tars-1, Threonine--tRNA ligase, cytoplasmic in Caenorhabditis elegans [P52709]

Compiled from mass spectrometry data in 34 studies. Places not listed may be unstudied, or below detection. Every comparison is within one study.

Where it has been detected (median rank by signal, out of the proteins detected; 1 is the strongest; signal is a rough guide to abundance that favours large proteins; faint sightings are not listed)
whole animal — #200 of 4700 (4 studies, 100 to 270)
young adult — #210 of 3000 (4 studies, 100 to 670)
gonad — #250 of 2500 (1 study)
whole body — #360 of 4900 (10 studies, middle half 290 to 570)
embryo — #240 of 1900 (1 study)
larva — #340 of 3300 (1 study)
whole organism — #400 of 4100 (6 studies, 270 to 730)
L4 larva — #390 of 3800 (2 studies, 380 to 410)
gravid adult — #410 of 3400 (1 study)
intestine — #380 of 2100 (1 study)
dauer larva — #480 of 3100 (1 study)
germline — #250 of 720 (1 study)
adult worm — #560 of 2100 (1 study)
whole worm — #550 of 1400 (1 study)

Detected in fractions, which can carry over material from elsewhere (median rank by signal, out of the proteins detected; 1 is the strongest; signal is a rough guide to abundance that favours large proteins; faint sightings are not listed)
whole animal, insoluble fraction — #210 of 3900 (1 study)
whole-animal lysate, insoluble fraction — #250 of 2700 (1 study)
whole-animal lysate, soluble fraction — #440 of 4000 (1 study)
L4 larva, mitochondria — #730 of 5900 (1 study)
whole animal, polysomes — #610 of 2900 (1 study)

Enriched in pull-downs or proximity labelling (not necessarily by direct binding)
immunoprecipitates from wild-type Caenorhabditis elegans at day 5 of adulthood | anti-Lys48-linked polyubiquitin IP vs anti-FLAG control IP | 5.1× (n=3)

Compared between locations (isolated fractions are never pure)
Caenorhabditis elegans | gonad vs intestine | 3.3× higher (n=3)